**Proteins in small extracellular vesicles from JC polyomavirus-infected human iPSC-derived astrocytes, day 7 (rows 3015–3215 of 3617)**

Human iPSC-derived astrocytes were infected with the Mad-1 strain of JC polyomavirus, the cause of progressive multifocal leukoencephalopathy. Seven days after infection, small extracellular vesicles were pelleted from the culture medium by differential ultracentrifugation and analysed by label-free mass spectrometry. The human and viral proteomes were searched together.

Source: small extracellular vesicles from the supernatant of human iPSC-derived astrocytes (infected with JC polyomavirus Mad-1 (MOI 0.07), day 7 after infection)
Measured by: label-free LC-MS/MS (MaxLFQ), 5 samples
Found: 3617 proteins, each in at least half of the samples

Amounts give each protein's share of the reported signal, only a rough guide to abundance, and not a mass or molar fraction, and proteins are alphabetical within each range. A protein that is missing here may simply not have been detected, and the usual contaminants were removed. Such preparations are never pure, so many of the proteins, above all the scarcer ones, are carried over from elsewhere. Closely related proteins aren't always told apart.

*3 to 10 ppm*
ABAT (4-aminobutyrate aminotransferase, mitochondrial): annotated in: mitochondrion; ABHD11 (sn-1-specific diacylglycerol lipase ABHD11): annotated in: mitochondrion; ACBD3 (Golgi resident protein GCP60): annotated in: Golgi and mitochondrion; ACYP1 (Acylphosphatase-1); ADISSP (Adipose-secreted signaling protein): annotated in: secreted; ADPGK (ADP-dependent glucokinase): annotated in: secreted; ALG2 (Alpha-1,3/1,6-mannosyltransferase ALG2): annotated in: endoplasmic reticulum; AMDHD2 (N-acetylglucosamine-6-phosphate deacetylase).
ANAPC7 (Anaphase-promoting complex subunit 7): annotated in: cytoplasm and cytoskeleton; ANKRD28 (Serine/threonine-protein phosphatase 6 regulatory ankyrin repeat subunit A): annotated in: nucleus and nucleoplasm; ANP32B (Acidic leucine-rich nuclear phosphoprotein 32 family member B): annotated in: nucleus and cytoplasm; API5 (Apoptosis inhibitor 5): annotated in: nucleus and cytoplasm; ARFGAP3 (ADP-ribosylation factor GTPase-activating protein 3): annotated in: cytoplasm and Golgi; ARL1 (ADP-ribosylation factor-like protein 1): annotated in: Golgi and membrane; ARRDC1 (Arrestin domain-containing protein 1): annotated in: cell membrane; ATAT1 (Alpha-tubulin N-acetyltransferase 1): annotated in: cytoplasm and membrane.
ATP5F1C (ATP synthase F(1) complex subunit gamma, mitochondrial): annotated in: mitochondrion; ATP6V1G2 (V-type proton ATPase subunit G 2): annotated in: melanosome and cytoplasmic vesicle; B9D1 (B9 domain-containing protein 1): annotated in: cytoplasm and cytoskeleton; BAZ1B (Tyrosine-protein kinase BAZ1B): annotated in: nucleus; BBOX1 (Gamma-butyrobetaine dioxygenase): annotated in: cytoplasm; BCL10 (B-cell lymphoma/leukemia 10): annotated in: cytoplasm and perinuclear region; BCLAF1 (Bcl-2-associated transcription factor 1): annotated in: cytoplasm and nucleus; BID (BH3-interacting domain death agonist): annotated in: cytoplasm and mitochondrion.
BMPR1A (Bone morphogenetic protein receptor type-1A): annotated in: cell membrane and cell surface; BORCS5 (BLOC-1-related complex subunit 5): annotated in: lysosome; C1orf226 (Uncharacterized protein C1orf226); CACNB2 (Voltage-dependent L-type calcium channel subunit beta-2): annotated in: cell membrane and sarcolemma; CCDC25 (Coiled-coil domain-containing protein 25): annotated in: cell membrane and endomembrane system; CCDC8 (Coiled-coil domain-containing protein 8): annotated in: cytoplasm and cytoskeleton; CDK11A/CDK11B (Cyclin-dependent kinase 11A): annotated in: cytoplasm and nucleus; CDK16 (Cyclin-dependent kinase 16): annotated in: cytoplasm and cytoplasmic vesicle.
CFB (Complement factor B): annotated in: secreted and cell surface; CHCHD3 (MICOS complex subunit MIC19): annotated in: mitochondrion and cytoplasm; CLSTN1 (Calsyntenin-1): annotated in: postsynaptic cell membrane and endoplasmic reticulum; CMBL (Carboxymethylenebutenolidase homolog): annotated in: cytoplasm and cytosol; CNNM3 (Metal transporter CNNM3): annotated in: cell membrane; CNNM4 (Metal transporter CNNM4): annotated in: cell membrane; COPG2 (Coatomer subunit gamma-2): annotated in: cytoplasm and cytosol; COPS7B (COP9 signalosome complex subunit 7b): annotated in: cytoplasm and nucleus.
COX7A2 (Cytochrome c oxidase subunit 7A2, mitochondrial): annotated in: mitochondrion; CRACD (Capping protein-inhibiting regulator of actin dynamics): annotated in: cytoplasm and cytosol; CRIM1 (Cysteine-rich motor neuron 1 protein): annotated in: secreted and cell membrane; CUX1 (Protein CASP): annotated in: Golgi; DCAF8 (DDB1- and CUL4-associated factor 8): annotated in: nucleus and cytoplasm; DDR2 (Discoidin domain-containing receptor 2): annotated in: cell membrane; DDX42 (ATP-dependent RNA helicase DDX42): annotated in: cytoplasm and nucleus; DENND2B (DENN domain-containing protein 2B): annotated in: cytoplasm and cell cortex.
DHCR7 (7-dehydrocholesterol reductase): annotated in: endoplasmic reticulum; DIS3 (Exosome complex exonuclease RRP44): annotated in: cytoplasm and nucleus; DPP9 (Dipeptidyl peptidase 9): annotated in: cytoplasm and cytosol; DSG2 (Desmoglein-2): annotated in: cell membrane and cell junction; DTX3 (Probable E3 ubiquitin-protein ligase DTX3): annotated in: cytoplasm; DTX3L (E3 ubiquitin-protein ligase DTX3L): annotated in: cytoplasm and nucleus; EFNB3 (Ephrin-B3): annotated in: membrane; EIF2B4 (Translation initiation factor eIF2B subunit delta): annotated in: cytoplasm and cytosol.
EML3 (Echinoderm microtubule-associated protein-like 3): annotated in: cytoplasm and cytoskeleton; EXOSC4 (Exosome complex component RRP41): annotated in: cytoplasm and nucleus; EXOSC9 (Exosome complex component RRP45): annotated in: cytoplasm and nucleus; FADS2 (Acyl-CoA 6-desaturase): annotated in: endoplasmic reticulum; FAM136A (Protein FAM136A); FCGRT (IgG receptor FcRn large subunit p51): annotated in: cell membrane and endosome membrane; FMR1 (Fragile X messenger ribonucleoprotein 1): annotated in: cytoplasm and cytoplasmic ribonucleoprotein granule; FOLR1 (Folate receptor alpha): annotated in: cell membrane and apical cell membrane.
FREM2 (FRAS1-related extracellular matrix protein 2): annotated in: cell membrane; GALNT1 (Polypeptide N-acetylgalactosaminyltransferase 1): annotated in: Golgi and secreted; GALNT17 (Polypeptide N-acetylgalactosaminyltransferase 17): annotated in: Golgi; GAS6 (Growth arrest-specific protein 6): annotated in: secreted; GDE1 (Glycerophosphodiester phosphodiesterase 1): annotated in: cell membrane and cytoplasmic vesicle membrane; GIGYF2 (GRB10-interacting GYF protein 2); GINS3 (DNA replication complex GINS protein PSF3): annotated in: nucleus and chromosome; GLMN (Glomulin).
GRWD1 (Glutamate-rich WD repeat-containing protein 1): annotated in: nucleus and nucleolus; GTF2I (General transcription factor II-I): annotated in: cytoplasm and nucleus; GYPC (Glycophorin-C): annotated in: cell membrane; H1-2 (Histone H1.2): annotated in: nucleus and chromosome; HYCC1 (Hyccin): annotated in: cytoplasm and cytosol; IFIT5 (Interferon-induced protein with tetratricopeptide repeats 5): annotated in: cell projection and ruffle membrane; IFT140 (Intraflagellar transport protein 140 homolog): annotated in: cytoplasm and cytoskeleton; IQGAP2 (Ras GTPase-activating-like protein IQGAP2).
IQSEC1 (IQ motif and SEC7 domain-containing protein 1): annotated in: cytoplasm and nucleus; ITM2C (Integral membrane protein 2C): annotated in: lysosome and cell membrane; ITPK1 (Inositol-tetrakisphosphate 1-kinase); ITPKB (Inositol-trisphosphate 3-kinase B): annotated in: cytoplasm and cytoskeleton; KATNAL1 (Katanin p60 ATPase-containing subunit A-like 1): annotated in: cytoplasm and cytoskeleton; KIAA1549 (UPF0606 protein KIAA1549): annotated in: membrane and cell projection; KIF3C (Kinesin-like protein KIF3C): annotated in: cytoplasm and cytoskeleton; LANCL2 (LanC-like protein 2): annotated in: nucleus and cytoplasm.
LMBRD2 (G-protein coupled receptor-associated protein LMBRD2): annotated in: cell membrane; LMF2 (Lipase maturation factor 2): annotated in: endoplasmic reticulum; LPCAT1 (Lysophosphatidylcholine acyltransferase 1): annotated in: endoplasmic reticulum and Golgi; LRRC15 (Leucine-rich repeat-containing protein 15): annotated in: cell membrane; LRRFIP2 (Leucine-rich repeat flightless-interacting protein 2); LSM6 (U6 snRNA-associated Sm-like protein LSm6): annotated in: cytoplasm and nucleus; MACROD2 (ADP-ribose glycohydrolase MACROD2): annotated in: nucleus; MAP3K7 (Mitogen-activated protein kinase kinase kinase 7): annotated in: cytoplasm and cell membrane.
ME2 (NAD-dependent malic enzyme, mitochondrial): annotated in: mitochondrion; METRN (Meteorin): annotated in: secreted; MIA3 (Transport and Golgi organization protein 1 homolog): annotated in: endoplasmic reticulum; MIF4GD (MIF4G domain-containing protein): annotated in: cytoplasm and nucleus; MLF2 (Myeloid leukemia factor 2): annotated in: cytoplasm and nucleus; MOCS2 (Molybdopterin synthase catalytic subunit): annotated in: cytoplasm and cytosol; MSI2 (RNA-binding protein Musashi homolog 2): annotated in: cytoplasm; MTM1 (Myotubularin): annotated in: cytoplasm and cell membrane.
MTOR (Serine/threonine-protein kinase mTOR): annotated in: lysosome and endoplasmic reticulum; NAXE (NAD(P)H-hydrate epimerase): annotated in: mitochondrion and secreted; NCAPG (Condensin complex subunit 3): annotated in: nucleus and cytoplasm; NDRG4 (Protein NDRG4): annotated in: cytoplasm and cytosol; NFKB2 (Nuclear factor NF-kappa-B p100 subunit): annotated in: nucleus and cytoplasm; NIP7 (60S ribosome subunit biogenesis protein NIP7 homolog): annotated in: nucleus and nucleolus; NMD3 (60S ribosomal export protein NMD3): annotated in: cytoplasm and nucleus; NOB1 (RNA-binding protein NOB1): annotated in: nucleus.
NUP214 (Nuclear pore complex protein Nup214): annotated in: nucleus and nuclear pore complex; OTUD7B (OTU domain-containing protein 7B): annotated in: cytoplasm and nucleus; PALM3 (Paralemmin-3): annotated in: cytoplasm and cell membrane; PANX1 (Pannexin-1): annotated in: cell membrane and endoplasmic reticulum; PAXX (Protein PAXX): annotated in: nucleus and chromosome; PCDH10 (Protocadherin-10): annotated in: cell membrane; PCM1 (Pericentriolar material 1 protein): annotated in: cytoplasm and cytoskeleton; PDPK1/PDPK2P (3-phosphoinositide-dependent protein kinase 1): annotated in: cytoplasm and nucleus.
PDZRN3 (E3 ubiquitin-protein ligase PDZRN3): annotated in: synapse and cytoplasm; PELP1 (Proline-, glutamic acid- and leucine-rich protein 1): annotated in: nucleus and nucleolus; PGAM5 (Serine/threonine-protein phosphatase PGAM5, mitochondrial): annotated in: mitochondrion; PHLDA1 (Pleckstrin homology-like domain family A member 1): annotated in: cytoplasm and cytoplasmic vesicle; PHLDB2 (Pleckstrin homology-like domain family B member 2): annotated in: cytoplasm and cell cortex; PLPP3 (Phospholipid phosphatase 3): annotated in: cell membrane and basolateral cell membrane; PPFIA2 (Liprin-alpha-2): annotated in: cytoplasm and cell surface; PPIL4 (Peptidyl-prolyl cis-trans isomerase-like 4): annotated in: nucleus.
PPP6R2 (Serine/threonine-protein phosphatase 6 regulatory subunit 2): annotated in: cytoplasm; PRP4K (Serine/threonine-protein kinase PRP4 homolog): annotated in: nucleus and chromosome; PRPF3 (U4/U6 small nuclear ribonucleoprotein Prp3): annotated in: nucleus; PRPF31 (U4/U6 small nuclear ribonucleoprotein Prp31): annotated in: nucleus and cajal body; PRPF4 (U4/U6 small nuclear ribonucleoprotein Prp4): annotated in: nucleus; PRXL2B (Prostamide/prostaglandin F synthase): annotated in: cytoplasm and cytosol; PTGR1 (Prostaglandin reductase 1): annotated in: cytoplasm; QSOX1 (Sulfhydryl oxidase 1): annotated in: Golgi and secreted.
RABGEF1 (Rab5 GDP/GTP exchange factor): annotated in: cytoplasm and early endosome; RBMS1 (RNA-binding motif, single-stranded-interacting protein 1): annotated in: nucleus; RBSN (Rabenosyn-5): annotated in: cell membrane and early endosome membrane; RHBDF2 (Inactive rhomboid protein 2): annotated in: endoplasmic reticulum and cell membrane; RIN1 (Ras and Rab interactor 1): annotated in: cytoplasm and membrane; RIPK1 (Receptor-interacting serine/threonine-protein kinase 1): annotated in: cytoplasm and cell membrane; RIPOR2 (Rho family-interacting cell polarization regulator 2): annotated in: cytoplasm and cytoskeleton; RNF114 (E3 ubiquitin-protein ligase RNF114): annotated in: cytoplasm and nucleus.
RNF13 (E3 ubiquitin-protein ligase RNF13): annotated in: endoplasmic reticulum and late endosome membrane; RPF2 (Ribosome production factor 2 homolog): annotated in: nucleus and nucleolus; RRAGC/RRAGD (Ras-related GTP-binding protein C): annotated in: cytoplasm and nucleus; RRM2 (Ribonucleoside-diphosphate reductase subunit M2): annotated in: cytoplasm and nucleus; RRS1 (Ribosome biogenesis regulatory protein homolog): annotated in: nucleus and nucleolus; SARNP (SAP domain-containing ribonucleoprotein): annotated in: nucleus; SBF2 (Myotubularin-related protein 13): annotated in: cytoplasm and perinuclear region; SCUBE2 (Signal peptide, CUB and EGF-like domain-containing protein 2): annotated in: secreted and cell surface.
SCYL2 (SCY1-like protein 2): annotated in: cytoplasmic vesicle and clathrin-coated vesicle; SDC1 (Syndecan-1): annotated in: membrane and secreted; SEC24B (Protein transport protein Sec24B): annotated in: cytoplasmic vesicle and copii-coated vesicle membrane; SEH1L (Nucleoporin SEH1): annotated in: chromosome and centromere; SF3B4 (Splicing factor 3B subunit 4): annotated in: nucleus; SF3B6 (Splicing factor 3B subunit 6): annotated in: nucleus; SLC38A3 (Sodium-coupled neutral amino acid transporter 3): annotated in: cell membrane and basolateral cell membrane; SMAD5 (Mothers against decapentaplegic homolog 5): annotated in: cytoplasm and nucleus.
SNCA (Alpha-synuclein): annotated in: cytoplasm and membrane; SORBS3 (Vinexin): annotated in: cell junction and cytoplasm; STARD3NL (STARD3 N-terminal-like protein): annotated in: late endosome membrane; STK11IP (Serine/threonine-protein kinase 11-interacting protein): annotated in: cytoplasm; STON1 (Stonin-1): annotated in: cytoplasm and membrane; STRADA (STE20-related kinase adapter protein alpha): annotated in: nucleus and cytoplasm; SUCLA2 (Succinate--CoA ligase [ADP-forming] subunit beta, mitochondrial): annotated in: mitochondrion; SUGP2 (SURP and G-patch domain-containing protein 2): annotated in: nucleus.
SV2A (Synaptic vesicle glycoprotein 2A): annotated in: presynapse and cytoplasmic vesicle; SYNE2 (Nesprin-2): annotated in: nucleus and sarcoplasmic reticulum membrane; TACC1 (Transforming acidic coiled-coil-containing protein 1): annotated in: cytoplasm and nucleus; TBCEL (Tubulin-specific chaperone cofactor E-like protein): annotated in: cytoplasm and cytoskeleton; TCAF1 (TRPM8 channel-associated factor 1): annotated in: cell membrane; TCERG1 (Transcription elongation regulator 1): annotated in: nucleus; TGFB3 (Transforming growth factor beta-3 proprotein): annotated in: secreted and extracellular space; TMED2 (Transmembrane emp24 domain-containing protein 2): annotated in: cytoplasmic vesicle membrane and cytoplasmic vesicle.
TMEFF1 (Tomoregulin-1): annotated in: cell membrane; TMEM59 (Transmembrane protein 59): annotated in: late endosome membrane and lysosome; TMX2 (Thioredoxin-related transmembrane protein 2): annotated in: endoplasmic reticulum and mitochondrion; TNPO2 (Transportin-2): annotated in: cytoplasm and nucleus; TPR (Nucleoprotein TPR): annotated in: nucleus and nuclear pore complex; TRIM3 (Tripartite motif-containing protein 3): annotated in: cytoplasm and early endosome; TRIM32 (E3 ubiquitin-protein ligase TRIM32): annotated in: cytoplasm and mitochondrion; TRIP13 (Pachytene checkpoint protein 2 homolog).
TULP3 (Tubby-related protein 3): annotated in: nucleus and cell membrane; UBAC1 (Ubiquitin-associated domain-containing protein 1): annotated in: cytoplasm; UBL4A (Ubiquitin-like protein 4A): annotated in: cytoplasm and cytosol; UBL7 (Ubiquitin-like protein 7); UCHL5 (Ubiquitin carboxyl-terminal hydrolase isozyme L5): annotated in: cytoplasm and nucleus; UFD1 (Ubiquitin recognition factor in ER-associated degradation protein 1): annotated in: nucleus and cytoplasm; UQCRC1 (Cytochrome b-c1 complex subunit 1, mitochondrial): annotated in: mitochondrion; UQCRFS1/UQCRFS1P1 (Cytochrome b-c1 complex subunit Rieske, mitochondrial): annotated in: mitochondrion.
VPS33A (Vacuolar protein sorting-associated protein 33A): annotated in: cytoplasmic vesicle and late endosome membrane; VPS33B (Vacuolar protein sorting-associated protein 33B): annotated in: late endosome membrane and lysosome; VPS36 (Vacuolar protein-sorting-associated protein 36): annotated in: cytoplasm and endosome; WBP11 (WW domain-binding protein 11): annotated in: nucleus and cytoplasm; WDR47 (WD repeat-containing protein 47): annotated in: cytoplasm and cytoskeleton; WDR5 (WD repeat-containing protein 5): annotated in: nucleus; WWTR1 (WW domain-containing transcription regulator protein 1): annotated in: nucleus and cytoplasm; YAP1 (Transcriptional coactivator YAP1): annotated in: cytoplasm and nucleus.
ZNF428 (Zinc finger protein 428).